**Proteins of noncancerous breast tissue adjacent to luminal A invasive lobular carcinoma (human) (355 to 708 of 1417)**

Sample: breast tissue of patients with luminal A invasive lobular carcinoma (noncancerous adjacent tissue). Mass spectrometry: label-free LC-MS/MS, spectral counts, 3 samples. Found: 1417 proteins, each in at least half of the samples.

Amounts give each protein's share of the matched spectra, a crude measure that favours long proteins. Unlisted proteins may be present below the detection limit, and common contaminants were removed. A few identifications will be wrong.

Rank	Gene name	Protein	Abundance (%)
355	ATP5PO	ATP synthase peripheral stalk subunit OSCP, mitochondrial	0.051
356	CCT3	T-complex protein 1 subunit gamma	0.051
357	CCT8	T-complex protein 1 subunit theta	0.05
358	HNRNPF	Heterogeneous nuclear ribonucleoprotein F	0.05
359	RPSA	Small ribosomal subunit protein uS2	0.05
360	PLS3/PLS1	Plastin-3	0.05
361	PPL	Periplakin	0.05
362	RPLP2	Large ribosomal subunit protein P2	0.05
363	SOD2	Superoxide dismutase [Mn], mitochondrial	0.05
364	CYB5R3	NADH-cytochrome b5 reductase 3	0.05
365	DDX39A/DDX39B	ATP-dependent RNA helicase DDX39A	0.05
366	GPX1	Glutathione peroxidase 1	0.05
367	ACSL1	Long-chain-fatty-acid--CoA ligase 1	0.05
368	RPS2	Small ribosomal subunit protein uS5	0.049
369	CAPN2	Calpain-2 catalytic subunit	0.049
370	PPA1	Inorganic pyrophosphatase	0.049
371	ANP32CP/ANP32A	Putative uncharacterized protein ANP32CP	0.049
372	SOD1	Superoxide dismutase [Cu-Zn]	0.049
373	RPS10	Small ribosomal subunit protein eS10	0.049
374	CFD	Complement factor D	0.048
375	PSME1	Proteasome activator complex subunit 1	0.048
376	PDLIM1	PDZ and LIM domain protein 1	0.048
377	ACTR3/ACTR3C/ACTR3B	Actin-related protein 3	0.048
378	CAP1	Adenylyl cyclase-associated protein 1	0.048
379	ITGB4	Integrin beta-4	0.048
380	DDAH2	Putative hydrolase DDAH2	0.048
381	CPNE3/CPNE6/CPNE8/…	Copine-3	0.048
382	HNRNPH3	Heterogeneous nuclear ribonucleoprotein H3	0.048
383	U2AF2	Splicing factor U2AF 65 kDa subunit	0.048
384	LAP3	Cytosol aminopeptidase	0.048
385	FBLN2	Fibulin-2	0.048
386	CCT5	T-complex protein 1 subunit epsilon	0.047
387	CS	Citrate synthase, mitochondrial	0.047
388	RPL21	Large ribosomal subunit protein eL21	0.047
389	CCT4	T-complex protein 1 subunit delta	0.047
390	LTA4H	Leukotriene A-4 hydrolase	0.047
391	MAMDC2	MAM domain-containing protein 2	0.047
392	RPS14	Small ribosomal subunit protein uS11	0.047
393	SNRNP200	U5 small nuclear ribonucleoprotein 200 kDa helicase	0.046
394	H1-5	Histone H1.5	0.046
395	EMILIN1	EMILIN-1	0.046
396	UGDH	UDP-glucose 6-dehydrogenase	0.046
397	SYNCRIP	Heterogeneous nuclear ribonucleoprotein Q	0.046
398	ARF4	ADP-ribosylation factor 4	0.046
399	SAMHD1	Deoxynucleoside triphosphate triphosphohydrolase SAMHD1	0.046
400	RPS25	Small ribosomal subunit protein eS25	0.046
401	RPL17	Large ribosomal subunit protein uL22	0.046
402	RBBP4/RBBP7	Histone-binding protein RBBP4	0.046
403	RAP1BL/RAP1B/RAP1A	Ras-related protein Rap-1b-like protein	0.045
404	ACTR2	Actin-related protein 2	0.045
405	VPS35	Vacuolar protein sorting-associated protein 35	0.045
406	AGR2/AGR3	Anterior gradient protein 2 homolog	0.045
407	ARHGDIA	Rho GDP-dissociation inhibitor 1	0.045
408	VDAC1	Non-selective voltage-gated ion channel VDAC1	0.045
409	COMT	Catechol O-methyltransferase	0.045
410	IGLV1-51	Immunoglobulin lambda variable 1-51	0.045
411	RPLP0/RPLP0P6	Large ribosomal subunit protein uL10	0.045
412	FHL1	Four and a half LIM domains protein 1	0.045
413	ILF2	Interleukin enhancer-binding factor 2	0.045
414	GOT2	Aspartate aminotransferase, mitochondrial	0.045
415	UQCRC1	Cytochrome b-c1 complex subunit 1, mitochondrial	0.045
416	NDUFS1	NADH-ubiquinone oxidoreductase 75 kDa subunit, mitochondrial	0.044
417	HYOU1	Hypoxia up-regulated protein 1	0.044
418	RPL7	Large ribosomal subunit protein uL30	0.044
419	EIF4A1	Eukaryotic initiation factor 4A-I	0.044
420	RTCB	RNA-splicing ligase RtcB homolog	0.044
421	PSAP	Prosaposin	0.044
422	ECM1	Extracellular matrix protein 1	0.044
423	CALU	Calumenin	0.044
424	MAOB	Amine oxidase [flavin-containing] B	0.043
425	MIF	Macrophage migration inhibitory factor	0.043
426	TXN	Thioredoxin	0.043
427	EFEMP1	EGF-containing fibulin-like extracellular matrix protein 1	0.043
428	TUBB4A/TUBB4B	Tubulin beta-4A chain	0.043
429	VWF	von Willebrand factor	0.043
430	KHSRP	Far upstream element-binding protein 2	0.043
431	COPA	Coatomer subunit alpha	0.043
432	PRPF8	Pre-mRNA-processing-splicing factor 8	0.043
433	FUS	RNA-binding protein FUS	0.043
434	YWHAQ	14-3-3 protein theta	0.043
435	RPN1	Dolichyl-diphosphooligosaccharide--protein glycosyltransferase subunit 1	0.043
436	DES	Desmin	0.043
437	ANPEP	Aminopeptidase N	0.043
438	PURA	Transcriptional activator protein Pur-alpha	0.042
439	PRDX4	Peroxiredoxin-4	0.042
440	TPP1	Tripeptidyl-peptidase 1	0.042
441	TPM3	Tropomyosin alpha-3 chain	0.042
442	ACAT1	Acetyl-CoA acetyltransferase, mitochondrial	0.042
443	CCT7	T-complex protein 1 subunit eta	0.042
444	PGD	6-phosphogluconate dehydrogenase, decarboxylating	0.042
445	ITGB1	Integrin beta-1	0.042
446	RBP4	Retinol-binding protein 4	0.042
447	YWHAG	14-3-3 protein gamma	0.042
448	GPX3	Glutathione peroxidase 3	0.042
449	ERP29	Endoplasmic reticulum resident protein 29	0.042
450	PPP2R1A	Serine/threonine-protein phosphatase 2A 65 kDa regulatory subunit A alpha isoform	0.041
451	RPS13	Small ribosomal subunit protein uS15	0.041
452	RCN1	Reticulocalbin-1	0.041
453	ARPC2	Actin-related protein 2/3 complex subunit 2	0.041
454	AHCY	Adenosylhomocysteinase	0.041
455	SUB1	Activated RNA polymerase II transcriptional coactivator p15	0.041
456	MDH1	Malate dehydrogenase, cytoplasmic	0.04
457	C7	Complement component C7	0.04
458	RPL23	Large ribosomal subunit protein uL14	0.04
459	SYNM	Synemin	0.04
460	S100A11	Protein S100-A11	0.04
461	HADH	Hydroxyacyl-coenzyme A dehydrogenase, mitochondrial	0.04
462	MFAP4	Microfibril-associated glycoprotein 4	0.039
463	EEF1B2	Elongation factor 1-beta	0.039
464	UBB/UBC/RPS27A/…	Polyubiquitin-B	0.039
465	ACAA2	3-ketoacyl-CoA thiolase, mitochondrial	0.039
466	PARP1	Poly [ADP-ribose] polymerase 1	0.039
467	ILK	Scaffold protein ILK	0.039
468	FBL	rRNA 2'-O-methyltransferase fibrillarin	0.039
469	DDB1	DNA damage-binding protein 1	0.038
470	FBLN5	Fibulin-5	0.038
471	CAST	Calpastatin	0.038
472	HSPE1	10 kDa heat shock protein, mitochondrial	0.038
473	ANXA7	Annexin A7	0.038
474	CSTB	Cystatin-B	0.038
475	TPR	Nucleoprotein TPR	0.038
476	HDGF	Hepatoma-derived growth factor	0.038
477	PEA15	Astrocytic phosphoprotein PEA-15	0.038
478	GLO1	Lactoylglutathione lyase	0.037
479	LGALS3BP	Galectin-3-binding protein	0.037
480	MTHFD1	C-1-tetrahydrofolate synthase, cytoplasmic	0.037
481	SSB	Lupus La protein	0.037
482	MATR3	Matrin-3	0.037
483	S100A9	Protein S100-A9	0.037
484	EFTUD2	116 kDa U5 small nuclear ribonucleoprotein component	0.037
485	VARS1	Valine--tRNA ligase	0.037
486	LRPPRC	Leucine-rich PPR motif-containing protein, mitochondrial	0.037
487	EHD4	EH domain-containing protein 4	0.036
488	RPL10/RPL10L	Large ribosomal subunit protein uL16	0.036
489	AKR1A1	Aldo-keto reductase family 1 member A1	0.036
490	DLD	Dihydrolipoyl dehydrogenase, mitochondrial	0.036
491	DDX1	ATP-dependent RNA helicase DDX1	0.036
492	HIBADH	3-hydroxyisobutyrate dehydrogenase, mitochondrial	0.036
493	RPL35	Large ribosomal subunit protein uL29	0.036
494	PSIP1	PC4 and SFRS1-interacting protein	0.036
495	ESD	S-formylglutathione hydrolase	0.036
496	BCAM	Basal cell adhesion molecule	0.036
497	AK1/AK5	Adenylate kinase isoenzyme 1	0.036
498	ST13/ST13P4/ST13P5	Hsc70-interacting protein	0.036
499	EPRS1	Bifunctional glutamate/proline--tRNA ligase	0.035
500	YWHAB	14-3-3 protein beta/alpha	0.035
501	RPL8	Large ribosomal subunit protein uL2	0.035
502	PHGDH	D-3-phosphoglycerate dehydrogenase	0.035
503	KCTD16/KCTD12	BTB/POZ domain-containing protein KCTD16	0.035
504	RUVBL1	RuvB-like 1	0.035
505	RPS12	Small ribosomal subunit protein eS12	0.035
506	EIF4A3	Eukaryotic initiation factor 4A-III	0.035
507	CAPZB	F-actin-capping protein subunit beta	0.035
508	VWA1	von Willebrand factor A domain-containing protein 1	0.035
509	BANF1	Barrier-to-autointegration factor	0.034
510	UGP2	UTP--glucose-1-phosphate uridylyltransferase	0.034
511	SEPTIN9	Septin-9	0.034
512	AP2A1	AP-2 complex subunit alpha-1	0.034
513	RPL24	Large ribosomal subunit protein eL24	0.034
514	RAB13/RAB10	Ras-related protein Rab-13	0.034
515	TMSB4X	Thymosin beta-4	0.034
516	GNAT3/GNAI2/GNAO1/…	Guanine nucleotide-binding protein G(t) subunit alpha-3	0.034
517	ATIC	Bifunctional purine biosynthesis protein ATIC	0.034
518	HNRNPA0	Heterogeneous nuclear ribonucleoprotein A0	0.034
519	SF3B3	Splicing factor 3B subunit 3	0.034
520	RUVBL2	RuvB-like 2	0.033
521	ETFA	Electron transfer flavoprotein subunit alpha, mitochondrial	0.033
522	DCTN2	Dynactin subunit 2	0.033
523	NES	Nestin	0.033
524	NOP56	Nucleolar protein 56	0.033
525	HK1/HKDC1	Hexokinase-1	0.033
526	C1QB	Complement C1q subcomponent subunit B	0.033
527	HSD17B10	3-hydroxyacyl-CoA dehydrogenase type-2	0.033
528	SPON1	Spondin-1	0.033
529	GDI1	Rab GDP dissociation inhibitor alpha	0.033
530	FKBP4	Peptidyl-prolyl cis-trans isomerase FKBP4	0.033
531	EIF3A	Eukaryotic translation initiation factor 3 subunit A	0.033
532	PFKL	ATP-dependent 6-phosphofructokinase, liver type	0.033
533	CYCS	Cytochrome c	0.033
534	RPL18A	Large ribosomal subunit protein eL20	0.033
535	QDPR	Dihydropteridine reductase	0.033
536	DDOST	Dolichyl-diphosphooligosaccharide--protein glycosyltransferase 48 kDa subunit	0.032
537	GSTM3	Glutathione S-transferase Mu 3	0.032
538	PHB2	Prohibitin-2	0.032
539	PPP1CC/PPP1CB	Serine/threonine-protein phosphatase PP1-gamma catalytic subunit	0.032
540	ITGA6	Integrin alpha-6	0.032
541	IGHV6-1	Immunoglobulin heavy variable 6-1	0.032
542	MVP	Major vault protein	0.032
543	ASAH1	Acid ceramidase	0.032
544	TYMP	Thymidine phosphorylase	0.032
545	ADD3	Gamma-adducin	0.032
546	RPS18	Small ribosomal subunit protein uS13	0.032
547	LRRC47	Leucine-rich repeat-containing protein 47	0.032
548	RBMXL2/RBMX/RBMXL1	RNA-binding motif protein, X-linked-like-2	0.032
549	RPL31	Large ribosomal subunit protein eL31	0.032
550	ARHGDIB	Rho GDP-dissociation inhibitor 2	0.032
551	RPL27	Large ribosomal subunit protein eL27	0.032
552	PML	Protein PML	0.031
553	CKAP4	Cytoskeleton-associated protein 4	0.031
554	KTN1	Kinectin	0.031
555	APEX1	DNA repair nuclease/redox regulator APEX1	0.031
556	GAA	Lysosomal alpha-glucosidase	0.031
557	AGRN	Agrin	0.031
558	PDCD6	Programmed cell death protein 6	0.031
559	RPS6	Small ribosomal subunit protein eS6	0.031
560	SEPTIN6/SEPTIN11	Septin-6	0.031
561	ECHS1	Enoyl-CoA hydratase, mitochondrial	0.031
562	C8A	Complement component C8 alpha chain	0.031
563	ECH1	Delta(3,5)-Delta(2,4)-dienoyl-CoA isomerase, mitochondrial	0.031
564	PDXK	Pyridoxal kinase	0.031
565	SERPINA6	Corticosteroid-binding globulin	0.03
566	F12	Coagulation factor XII	0.03
567	DLST	Dihydrolipoyllysine-residue succinyltransferase component of 2-oxoglutarate dehydrogenase complex, mitochondrial	0.03
568	RPS17	Small ribosomal subunit protein eS17	0.03
569	RPL12	Large ribosomal subunit protein uL11	0.03
570	EPPK1	Epiplakin	0.03
571	SRPX	Sushi repeat-containing protein SRPX	0.03
572	S100A13	Protein S100-A13	0.03
573	HLA-A	HLA class I histocompatibility antigen, A alpha chain	0.03
574	RPS16	Small ribosomal subunit protein uS9	0.03
575	CPXM1	Probable carboxypeptidase X1	0.03
576	MACROH2A2	Core histone macro-H2A.2	0.03
577	ALYREF	THO complex subunit 4	0.03
578	PON1	Serum paraoxonase/arylesterase 1	0.029
579	C8G	Complement component C8 gamma chain	0.029
580	HMGN2/HMGN3	Non-histone chromosomal protein HMG-17	0.029
581	ALDOC	Fructose-bisphosphate aldolase C	0.029
582	HSPA2	Heat shock-related 70 kDa protein 2	0.029
583	C8B	Complement component C8 beta chain	0.029
584	RPS9	Small ribosomal subunit protein uS4	0.029
585	ESYT1	Extended synaptotagmin-1	0.029
586	SEC23A	Protein transport protein Sec23A	0.029
587	CBR1	Carbonyl reductase [NADPH] 1	0.029
588	XPO1	Exportin-1	0.029
589	HLA-B	HLA class I histocompatibility antigen, B alpha chain	0.029
590	CD81	CD81 antigen	0.029
591	HNRNPDL	Heterogeneous nuclear ribonucleoprotein D-like	0.029
592	CLIC1	Chloride intracellular channel protein 1	0.029
593	PSMA6	Proteasome subunit alpha type-6	0.029
594	S100A6	Protein S100-A6	0.029
595	PTN	Pleiotrophin	0.029
596	PDHA1	Pyruvate dehydrogenase E1 component subunit alpha, somatic form, mitochondrial	0.029
597	EEF1D	Elongation factor 1-delta	0.029
598	ATP5PD	ATP synthase peripheral stalk subunit d, mitochondrial	0.029
599	MYOF	Myoferlin	0.029
600	RPS20	Small ribosomal subunit protein uS10	0.028
601	RPS5	Small ribosomal subunit protein uS7	0.028
602	HEXB	Beta-hexosaminidase subunit beta	0.028
603	AP2M1	AP-2 complex subunit mu	0.028
604	ANXA11	Annexin A11	0.028
605	RPL23A	Large ribosomal subunit protein uL23	0.028
606	DSTN	Destrin	0.028
607	FKBP1A	Peptidyl-prolyl cis-trans isomerase FKBP1A	0.028
608	CRYZ	Quinone oxidoreductase	0.028
609	FERMT2	Fermitin family homolog 2	0.028
610	TMPO	Lamina-associated polypeptide 2, isoform alpha	0.028
611	RPL15	Large ribosomal subunit protein eL15	0.028
612	ACLY	ATP-citrate synthase	0.028
613	SERBP1	SERPINE1 mRNA-binding protein 1	0.028
614	IGHV1-69D/IGHV1-3/IGHV1-69/…	Immunoglobulin heavy variable 1-69D	0.027
615	CAPZA1	F-actin-capping protein subunit alpha-1	0.027
616	VDAC2	Non-selective voltage-gated ion channel VDAC2	0.027
617	ABHD14B	Putative protein-lysine deacylase ABHD14B	0.027
618	PCBP3/PCBP4/PCBP1	Poly(rC)-binding protein 3	0.027
619	CAV1	Caveolin-1	0.027
620	GSTO1	Glutathione S-transferase omega-1	0.027
621	ARCN1	Coatomer subunit delta	0.027
622	NDRG2	Protein NDRG2	0.027
623	SRPX2	Sushi repeat-containing protein SRPX2	0.027
624	IGHV3-15/IGHV3-73/IGHV3-72	Immunoglobulin heavy variable 3-15	0.027
625	RPL27A	Large ribosomal subunit protein uL15	0.027
626	ARF3/ARF1	ADP-ribosylation factor 3	0.027
627	ECI1	Enoyl-CoA delta isomerase 1, mitochondrial	0.027
628	H2AZ1/H2AZ2	Histone H2A.Z	0.027
629	HSPB6	Heat shock protein beta-6	0.027
630	IGKV3-20	Immunoglobulin kappa variable 3-20	0.027
631	HNRNPUL1	Heterogeneous nuclear ribonucleoprotein U-like protein 1	0.027
632	NANS	N-acetylneuraminate-9-phosphate synthase	0.027
633	RPS23	Small ribosomal subunit protein uS12	0.027
634	ASPH	Aspartyl/asparaginyl beta-hydroxylase	0.027
635	RECQL	ATP-dependent DNA helicase Q1	0.027
636	IQGAP2	Ras GTPase-activating-like protein IQGAP2	0.027
637	PODN	Podocan	0.026
638	SRSF3	Serine/arginine-rich splicing factor 3	0.026
639	DDAH1	N(G),N(G)-dimethylarginine dimethylaminohydrolase 1	0.026
640	RBM8A	RNA-binding protein 8A	0.026
641	RPL30	Large ribosomal subunit protein eL30	0.026
642	HINT1	Adenosine 5'-monophosphoramidase HINT1	0.026
643	SETSIP/SET	Protein SETSIP	0.026
644	H3-3A	Histone H3.3	0.026
645	ARPC1B	Actin-related protein 2/3 complex subunit 1B	0.026
646	SF3A1	Splicing factor 3A subunit 1	0.026
647	SUCLG2	Succinate--CoA ligase [GDP-forming] subunit beta, mitochondrial	0.026
648	GNB2	Guanine nucleotide-binding protein G(I)/G(S)/G(T) subunit beta-2	0.026
649	COL2A1	Collagen alpha-1(II) chain	0.026
650	CD36	Platelet glycoprotein 4	0.026
651	SLC25A5/SLC25A4/SLC25A31	ADP/ATP translocase 2	0.026
652	PTGR1	Prostaglandin reductase 1	0.026
653	NAGK	N-acetyl-D-glucosamine kinase	0.026
654	IFI16	Gamma-interferon-inducible protein 16	0.026
655	CYFIP1	Cytoplasmic FMR1-interacting protein 1	0.026
656	PSMA1	Proteasome subunit alpha type-1	0.026
657	IGLV3-9/IGLV3-21	Immunoglobulin lambda variable 3-9	0.026
658	TMED10	Transmembrane emp24 domain-containing protein 10	0.025
659	RSU1	Ras suppressor protein 1	0.025
660	CPNE1	Copine-1	0.025
661	AK2	Adenylate kinase 2, mitochondrial	0.025
662	SUN2	SUN domain-containing protein 2	0.025
663	SFN	14-3-3 protein sigma	0.025
664	FABP5P3/FABP5	Putative fatty acid-binding protein 5-like protein 3	0.025
665	CORO1B	Coronin-1B	0.025
666	PYGL	Glycogen phosphorylase, liver form	0.025
667	COPG1	Coatomer subunit gamma-1	0.025
668	FAU	Ubiquitin-like FUBI-ribosomal protein eS30 fusion protein	0.025
669	FBLN7	Fibulin-7	0.025
670	PSMA5	Proteasome subunit alpha type-5	0.025
671	OGDH/OGDHL	2-oxoglutarate dehydrogenase complex component E1	0.025
672	G6PD	Glucose-6-phosphate 1-dehydrogenase	0.025
673	CNN3	Calponin-3	0.025
674	SRP14	Signal recognition particle 14 kDa protein	0.024
675	CRYAB	Alpha-crystallin B chain	0.024
676	IGKV3D-20/IGKV3-20	Immunoglobulin kappa variable 3D-20	0.024
677	GUSB	Beta-glucuronidase	0.024
678	NSF	Vesicle-fusing ATPase	0.024
679	RHOC/RHOA	Rho-related GTP-binding protein RhoC	0.024
680	IGHV3-49	Immunoglobulin heavy variable 3-49	0.024
681	EIF1B/EIF1	Eukaryotic translation initiation factor 1b	0.024
682	SORBS1	Sorbin and SH3 domain-containing protein 1	0.024
683	NARS1	Asparagine--tRNA ligase, cytoplasmic	0.024
684	PSMD2	26S proteasome non-ATPase regulatory subunit 2	0.024
685	FH	Fumarate hydratase, mitochondrial	0.024
686	DECR1	2,4-dienoyl-CoA reductase [(3E)-enoyl-CoA-producing], mitochondrial	0.024
687	CTNND1	Catenin delta-1	0.024
688	COX4I1	Cytochrome c oxidase subunit 4 isoform 1, mitochondrial	0.024
689	CKB	Creatine kinase B-type	0.024
690	RPS15	Small ribosomal subunit protein uS19	0.024
691	RPL9	Large ribosomal subunit protein uL6	0.024
692	RPL32	Large ribosomal subunit protein eL32	0.023
693	SMC3	Structural maintenance of chromosomes protein 3	0.023
694	ALDH6A1	Methylmalonate-semialdehyde/malonate-semialdehyde dehydrogenase [acylating], mitochondrial	0.023
695	NOP58	Nucleolar protein 58	0.023
696	UTRN	Utrophin	0.023
697	PSMA7/PSMA8	Proteasome subunit alpha type-7	0.023
698	AARS1	Alanine--tRNA ligase, cytoplasmic	0.023
699	IGKV3D-11/IGKV3-11	Immunoglobulin kappa variable 3D-11	0.023
700	SSBP1	Single-stranded DNA-binding protein, mitochondrial	0.023
701	SH3BGRL3	SH3 domain-binding glutamic acid-rich-like protein 3	0.023
702	COX6B1	Cytochrome c oxidase subunit 6B1	0.023
703	MTAP	S-methyl-5'-thioadenosine phosphorylase	0.023
704	GLOD4	Glyoxalase domain-containing protein 4	0.023
705	TFAM	Transcription factor A, mitochondrial	0.023
706	RPL26/RPL26L1	Large ribosomal subunit protein uL24	0.023
707	IMMT	MICOS complex subunit MIC60	0.023
708	RNPEP	Aminopeptidase B	0.023